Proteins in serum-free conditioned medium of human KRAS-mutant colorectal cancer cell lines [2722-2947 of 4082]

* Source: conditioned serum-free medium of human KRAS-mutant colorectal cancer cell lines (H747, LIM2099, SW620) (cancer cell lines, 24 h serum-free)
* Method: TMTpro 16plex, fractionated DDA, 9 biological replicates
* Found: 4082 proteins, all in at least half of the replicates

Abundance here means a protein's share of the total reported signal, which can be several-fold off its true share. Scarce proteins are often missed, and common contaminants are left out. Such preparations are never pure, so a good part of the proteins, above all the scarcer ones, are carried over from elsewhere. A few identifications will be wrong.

gene name	protein name	amount (ppm)	usual location
IWS1	Protein IWS1 homolog	44	nucleus
H2AX	Histone H2AX	44	nucleus and chromosome
MLEC	Malectin	44	endoplasmic reticulum
TRMT1	tRNA (guanine(26)-N(2))-dimethyltransferase	44	mitochondrion and nucleus
LYPLAL1	Lysophospholipase-like protein 1	44	cytoplasm and cytosol
MAPK3	Mitogen-activated protein kinase 3	44	cytoplasm and nucleus
CTNNBIP1	Beta-catenin-interacting protein 1	44	cytoplasm and nucleus
IPO11	Importin-11	44	cytoplasm and nucleus
LIPH	Lipase member H	44	secreted and cell membrane
MBD3	Methyl-CpG-binding domain protein 3	44	nucleus and chromosome
ARHGEF1	Rho guanine nucleotide exchange factor 1	44	cytoplasm and membrane
JUNB	Transcription factor JunB	44	nucleus
SGTB	Small glutamine-rich tetratricopeptide repeat-containing protein beta	44	
CEACAM6	Cell adhesion molecule CEACAM6	44	cell membrane and apical cell membrane
MICB	MHC class I polypeptide-related sequence B	44	cell membrane
SF3B5	Splicing factor 3B subunit 5	44	nucleus
SEMA4D	Semaphorin-4D	44	cell membrane
URI1	Unconventional prefoldin RPB5 interactor 1	43	nucleus and cytoplasm
GOLGA5	Golgin subfamily A member 5	43	Golgi
DLAT	Dihydrolipoyllysine-residue acetyltransferase component of pyruvate dehydrogenase complex, mitochondrial	43	mitochondrion
NFYA	Nuclear transcription factor Y subunit alpha	43	nucleus
EHBP1L1	EH domain-binding protein 1-like protein 1	43	endosome
NIBAN1	Protein Niban 1	43	cytoplasm and membrane
MYL9	Myosin regulatory light polypeptide 9	43	cytoplasm and cytoskeleton
C2orf49	Ashwin	43	nucleus
NEXN	Nexilin	43	cytoplasm and cytoskeleton
HTATIP2	Protein HTATIP2	43	cytoplasm
AAK1	AP2-associated protein kinase 1	43	cell membrane and membrane
COMP	Cartilage oligomeric matrix protein	43	secreted and extracellular space
SPC24	Kinetochore protein Spc24	43	nucleus and chromosome
FBLIM1	Filamin-binding LIM protein 1	43	cell junction and focal adhesion
VTI1A	Vesicle transport through interaction with t-SNAREs homolog 1A	43	cytoplasmic vesicle and Golgi
WASL	Actin nucleation-promoting factor WASL	42	cytoplasm and cytoskeleton
RPS4Y1	Small ribosomal subunit protein eS4, Y isoform 1	42	
NOL10	Nucleolar protein 10	42	nucleus and nucleolus
NPTXR	Neuronal pentraxin receptor	42	membrane
NHP2	H/ACA ribonucleoprotein complex subunit 2	42	nucleus and nucleolus
NUP62	Nuclear pore glycoprotein p62	42	nucleus and nuclear pore complex
PCDH7	Protocadherin-7	42	cell membrane
SUCLG1	Succinate--CoA ligase [ADP/GDP-forming] subunit alpha, mitochondrial	42	mitochondrion
CFI	Complement factor I	42	secreted and extracellular space
M6PR	Cation-dependent mannose-6-phosphate receptor	42	lysosome
COG6	Conserved oligomeric Golgi complex subunit 6	42	Golgi
DLGAP4	Disks large-associated protein 4	42	membrane
PSMG3	Proteasome assembly chaperone 3	42	
DCAF1	DDB1- and CUL4-associated factor 1	42	cytoplasm and nucleus
RNF13	E3 ubiquitin-protein ligase RNF13	42	endoplasmic reticulum and late endosome membrane
POLR2C	DNA-directed RNA polymerase II subunit RPB3	42	nucleus
AP3S1	AP-3 complex subunit sigma-1	42	Golgi and cytoplasmic vesicle membrane
DTD1	D-aminoacyl-tRNA deacylase 1	42	nucleus and cytoplasm
CCZ1B	Vacuolar fusion protein CCZ1 homolog B	42	lysosome
SOD3	Extracellular superoxide dismutase [Cu-Zn]	42	secreted and extracellular space
NELFA	Negative elongation factor A	42	nucleus
KLK8	Kallikrein-8	42	secreted and cytoplasm
NKRF	NF-kappa-B-repressing factor	42	nucleus and nucleolus
NOSIP	Nitric oxide synthase-interacting protein	42	cytoplasm and nucleus
AKT1S1	Proline-rich AKT1 substrate 1	42	cytoplasm and cytosol
NCBP3	Nuclear cap-binding protein subunit 3	42	nucleus and cytoplasm
BAG5	BAG family molecular chaperone regulator 5	42	
TSSC4	U5 small nuclear ribonucleoprotein TSSC4	42	nucleus and cytoplasm
TSPYL1	Testis-specific Y-encoded-like protein 1	42	nucleus and nucleolus
CST2	Cystatin-SA	42	secreted
JMJD6	Bifunctional arginine demethylase and lysyl-hydroxylase JMJD6	42	nucleus and nucleoplasm
TSTD1	Thiosulfate:glutathione sulfurtransferase	42	cytoplasm and perinuclear region
ARHGAP17	Rho GTPase-activating protein 17	42	membrane and cytoplasm
KNTC1	Kinetochore-associated protein 1	41	cytoplasm and nucleus
RBKS	Ribokinase	41	cytoplasm and nucleus
KLKB1	Plasma kallikrein	41	secreted
PPP2CB	Serine/threonine-protein phosphatase 2A catalytic subunit beta isoform	41	cytoplasm and nucleus
RANBP6	Ran-binding protein 6	41	cytoplasm and nucleus
PSMG1	Proteasome assembly chaperone 1	41	cytoplasm and endoplasmic reticulum
PAK1IP1	p21-activated protein kinase-interacting protein 1	41	nucleus and nucleolus
PALS2	Protein PALS2	41	membrane
ARG1	Arginase-1	41	cytoplasm and cytoplasmic granule
SNX5	Sorting nexin-5	41	endosome and early endosome
PRKAA1	5'-AMP-activated protein kinase catalytic subunit alpha-1	41	cytoplasm and nucleus
PPP2R5E	Serine/threonine-protein phosphatase 2A 56 kDa regulatory subunit epsilon isoform	41	cytoplasm
NPTX2	Neuronal pentraxin-2	41	secreted
NUDT19	Acyl-coenzyme A diphosphatase NUDT19	41	peroxisome
VPS37B	Vacuolar protein sorting-associated protein 37B	41	late endosome membrane
HTRA2	Serine protease HTRA2, mitochondrial	41	mitochondrion and endoplasmic reticulum
LRBA	Lipopolysaccharide-responsive and beige-like anchor protein	41	cell membrane and endoplasmic reticulum
CHST3	Carbohydrate sulfotransferase 3	41	Golgi
NOG	Noggin	41	secreted
GON7	EKC/KEOPS complex subunit GON7	41	nucleus
UFL1	E3 UFM1-protein ligase 1	41	endoplasmic reticulum and cytoplasm
SPEN	Msx2-interacting protein	41	nucleus
ANG	Angiogenin	41	secreted and nucleus
HM13	Signal peptide peptidase	41	endoplasmic reticulum and membrane
WDR4	tRNA (guanine-N(7)-)-methyltransferase non-catalytic subunit WDR4	41	nucleus and chromosome
HPDL	4-hydroxyphenylpyruvate dioxygenase-like protein	41	mitochondrion
THOC3	THO complex subunit 3	41	nucleus
GNL3	Guanine nucleotide-binding protein-like 3	40	nucleus and nucleolus
ETHE1	Persulfide dioxygenase ETHE1, mitochondrial	40	cytoplasm and nucleus
FERMT1	Fermitin family homolog 1	40	cytoplasm and cytoskeleton
GGA1	ADP-ribosylation factor-binding protein GGA1	40	Golgi and endosome membrane
PCYT2	Ethanolamine-phosphate cytidylyltransferase	40	
FZD6	Frizzled-6	40	membrane and cell membrane
NOL11	Nucleolar protein 11	40	nucleus and nucleolus
AK6	Adenylate kinase isoenzyme 6	40	cytoplasm and nucleus
IFT25	Intraflagellar transport protein 25 homolog	40	cell projection and cilium
RP2	Protein XRP2	40	cell membrane and cell projection
COMMD8	COMM domain-containing protein 8	40	cytoplasm and nucleus
FAT3	Protocadherin Fat 3	40	membrane
PDHB	Pyruvate dehydrogenase E1 component subunit beta, mitochondrial	40	mitochondrion
FKBP7	Peptidyl-prolyl cis-trans isomerase FKBP7	40	endoplasmic reticulum
IRF3	Interferon regulatory factor 3	40	cytoplasm and nucleus
PRKRIP1	PRKR-interacting protein 1	40	nucleus and nucleolus
RSRC1	Serine/Arginine-related protein 53	40	nucleus and cytoplasm
NEDD4	E3 ubiquitin-protein ligase NEDD4	40	cytoplasm and nucleus
PRPS1	Ribose-phosphate pyrophosphokinase 1	40	
COBLL1	Cordon-bleu protein-like 1	40	
NUMB	Protein numb homolog	40	cell membrane and endosome membrane
AHCYL1	S-adenosylhomocysteine hydrolase-like protein 1	40	endoplasmic reticulum and cytoplasm
MRRF	Ribosome-recycling factor, mitochondrial	40	mitochondrion
ALDH3A1	Aldehyde dehydrogenase, dimeric NADP-preferring	40	cytoplasm
ENTPD6	Ectonucleoside triphosphate diphosphohydrolase 6	40	Golgi and secreted
XRCC4	DNA repair protein XRCC4	40	nucleus and chromosome
PTS	6-pyruvoyl tetrahydrobiopterin synthase	40	
ABHD10	Palmitoyl-protein thioesterase ABHD10, mitochondrial	39	mitochondrion
CDK6	Cyclin-dependent kinase 6	39	cytoplasm and nucleus
GCFC2	Intron Large complex component GCFC2	39	nucleus and nucleoplasm
RASA1	Ras GTPase-activating protein 1	39	cytoplasm
GNB1	Guanine nucleotide-binding protein G(I)/G(S)/G(T) subunit beta-1	39	
LEMD3	Inner nuclear membrane protein Man1	39	nucleus
UBE2D2	Ubiquitin-conjugating enzyme E2 D2	39	
ARL3	ADP-ribosylation factor-like protein 3	39	Golgi and cytoplasm
IFT27	Intraflagellar transport protein 27 homolog	39	cell projection and cilium
ELP3	Elongator complex protein 3	39	cytoplasm and nucleus
PKP2	Plakophilin-2	39	nucleus and cell junction
AIF1L	Allograft inflammatory factor 1-like	39	cytoplasm and cytoskeleton
WBP2	WW domain-binding protein 2	39	cytoplasm and nucleus
CHAF1B	Chromatin assembly factor 1 subunit B	39	nucleus and cytoplasm
LETM1	Mitochondrial proton/calcium exchanger protein	39	mitochondrion
NEGR1	Neuronal growth regulator 1	39	cell membrane
MEMO1	Protein MEMO1	39	
ENSEMBL:ENSBTAP00000013050	(Bos taurus) hypothetical protein	39	
C1orf198	Uncharacterized protein C1orf198	39	cytoplasm
BPNT2	Golgi-resident adenosine 3',5'-bisphosphate 3'-phosphatase	39	Golgi
SMARCA1	SWI/SNF-related matrix-associated actin-dependent regulator of chromatin subfamily A member 1	39	nucleus and chromosome
CNOT2	CCR4-NOT transcription complex subunit 2	39	cytoplasm and nucleus
PAK4	Serine/threonine-protein kinase PAK 4	39	cytoplasm
EIF2B5	Translation initiation factor eIF2B subunit epsilon	38	cytoplasm and cytosol
NDUFS4	NADH dehydrogenase [ubiquinone] iron-sulfur protein 4, mitochondrial	38	mitochondrion
SMARCB1	SWI/SNF-related matrix-associated actin-dependent regulator of chromatin subfamily B member 1	38	nucleus
RARRES2	Retinoic acid receptor responder protein 2	38	secreted
ECE1	Endothelin-converting enzyme 1	38	cell membrane
NELFCD	Negative elongation factor C/D	38	nucleus
LGALS8	Galectin-8	38	cytoplasmic vesicle and cytoplasm
PPP1R9B	Neurabin-2	38	cytoplasm and cytoskeleton
ARF5	ADP-ribosylation factor 5	38	Golgi and cytoplasm
CKAP4	Cytoskeleton-associated protein 4	38	endoplasmic reticulum and cell membrane
DNPH1	5-hydroxymethyl-dUMP N-hydrolase	38	cytoplasm and nucleus
SEMA4C	Semaphorin-4C	38	postsynaptic density membrane and cytoplasmic vesicle
DIMT1	Dimethyladenosine transferase	38	nucleus and nucleoplasm
IL1RL1	Interleukin-1 receptor-like 1	38	cell membrane and secreted
TOR1AIP2	Torsin-1A-interacting protein 2	38	endoplasmic reticulum and nucleus
GLCE	D-glucuronyl C5-epimerase	38	Golgi
SDAD1	Protein SDA1 homolog	38	nucleus and nucleolus
LRRC40	Leucine-rich repeat-containing protein 40	38	
DENND10	DENN domain-containing protein 10	38	late endosome
PGAM5	Serine/threonine-protein phosphatase PGAM5, mitochondrial	38	mitochondrion
PUM2	Pumilio homolog 2	38	cytoplasm and cytoplasmic granule
ADAMTS7	A disintegrin and metalloproteinase with thrombospondin motifs 7	38	secreted and extracellular space
OPLAH	5-oxoprolinase	38	cytoplasm and cytosol
PMPCA	Mitochondrial-processing peptidase subunit alpha	38	mitochondrion
UCK2	Uridine-cytidine kinase 2	38	
MRPL49	Large ribosomal subunit protein mL49	38	mitochondrion
ARL2	ADP-ribosylation factor-like protein 2	38	mitochondrion and cytoplasm
SCG5	Neuroendocrine protein 7B2	38	secreted
PRPSAP1	Phosphoribosyl pyrophosphate synthase-associated protein 1	38	
KNSTRN	Small kinetochore-associated protein	38	nucleus and chromosome
LSR	Lipolysis-stimulated lipoprotein receptor	37	cell membrane and cell junction
GOPC	Golgi-associated PDZ and coiled-coil motif-containing protein	37	cytoplasm and Golgi
HLA-B	HLA class I histocompatibility antigen, B alpha chain	37	cell membrane and endoplasmic reticulum
SFRP1	Secreted frizzled-related protein 1	37	secreted
NCR3LG1	Natural cytotoxicity triggering receptor 3 ligand 1	37	cell membrane
VAMP3	Vesicle-associated membrane protein 3	37	early endosome membrane and recycling endosome membrane
HABP2	Factor VII-activating protease	37	secreted
ARFIP1	Arfaptin-1	37	Golgi
CCL5	C-C motif chemokine 5	37	secreted
WASHC5	WASH complex subunit 5	37	cytoplasm and cytosol
AKAP8	A-kinase anchor protein 8	37	nucleus and nucleolus
STEEP1	STING ER exit protein	37	cytoplasm and endoplasmic reticulum
EFCAB14	EF-hand calcium-binding domain-containing protein 14	37	
APOBEC3C	DNA dC->dU-editing enzyme APOBEC-3C	37	nucleus and cytoplasm
ABR	Active breakpoint cluster region-related protein	37	cell projection and dendritic spine
FJX1	Four-jointed box protein 1	37	secreted
AIDA	Axin interactor, dorsalization-associated protein	37	
GET4	Golgi to ER traffic protein 4 homolog	37	cytoplasm and cytosol
RPUSD2	Pseudouridylate synthase RPUSD2	37	
BRD3	Bromodomain-containing protein 3	37	nucleus and chromosome
SLC25A5	ADP/ATP translocase 2	37	mitochondrion and membrane
ACTBL2	Beta-actin-like protein 2	37	cytoplasm and cytoskeleton
OGDH	2-oxoglutarate dehydrogenase complex component E1	37	mitochondrion and nucleus
KLC2	Kinesin light chain 2	37	cytoplasm and cytoskeleton
PPP2CA	Serine/threonine-protein phosphatase 2A catalytic subunit alpha isoform	37	cytoplasm and nucleus
CLCC1	Chloride channel CLIC-like protein 1	37	endoplasmic reticulum
RBMXL1	RNA binding motif protein, X-linked-like-1	37	nucleus
YTHDC1	YTH domain-containing protein 1	37	nucleus
SUPT4H1	Transcription elongation factor SPT4	37	nucleus
ARHGAP29	Rho GTPase-activating protein 29	37	
HERC4	Probable E3 ubiquitin-protein ligase HERC4	37	cytoplasm and cytosol
ASF1A	Histone chaperone ASF1A	37	nucleus and chromosome
ILK	Scaffold protein ILK	37	cell junction and focal adhesion
DCBLD1	Discoidin, CUB and LCCL domain-containing protein 1	37	membrane
GADD45GIP1	Large ribosomal subunit protein mL64	37	mitochondrion and nucleus
WBP4	WW domain-binding protein 4	36	nucleus
EED	Polycomb protein EED	36	nucleus and chromosome
RPE	Ribulose-phosphate 3-epimerase	36	
SCARB2	Lysosome membrane protein 2	36	lysosome
STX6	Syntaxin-6	36	Golgi and recycling endosome membrane
RAB5B	Ras-related protein Rab-5B	36	cell membrane and early endosome membrane
CIAO1	Probable cytosolic iron-sulfur protein assembly protein CIAO1	36	cytoplasm
ENSEMBL:ENSBTAP00000024462	(Bos taurus) 47 kDa protein	36	
PRKCSH	Glucosidase 2 subunit beta	36	endoplasmic reticulum
SH3BGRL2	SH3 domain-binding glutamic acid-rich-like protein 2	36	nucleus
CASP7	Caspase-7	36	cytoplasm and cytosol
CIAO2A	Cytosolic iron-sulfur assembly component 2A	36	cytoplasm
PRRC2B	Protein PRRC2B	36	
TFIP11	Tuftelin-interacting protein 11	36	cytoplasm and nucleus
TUBB8	Tubulin beta-8 chain	36	cytoplasm and cytoskeleton
HIRIP3	HIRA-interacting protein 3	36	nucleus
MANSC1	MANSC domain-containing protein 1	35	membrane
DES	Desmin	35	cytoplasm and myofibril
EHMT2	Histone-lysine N-methyltransferase EHMT2	35	nucleus and chromosome